**ptpn11b – Tyrosine-protein phosphatase non-receptor type in Danio rerio**

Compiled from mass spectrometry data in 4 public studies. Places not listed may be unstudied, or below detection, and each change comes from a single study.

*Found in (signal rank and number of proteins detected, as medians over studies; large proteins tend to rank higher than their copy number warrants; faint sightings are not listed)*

larval trunk  rank 610 of 6800 (1 study)
liver  rank 2700 of 5200 (1 study)
PAC2 cells  rank 2900 of 6400 (1 study)
atrium  rank 2800 of 5300 (1 study)
ventricle  rank 3000 of 5000 (1 study)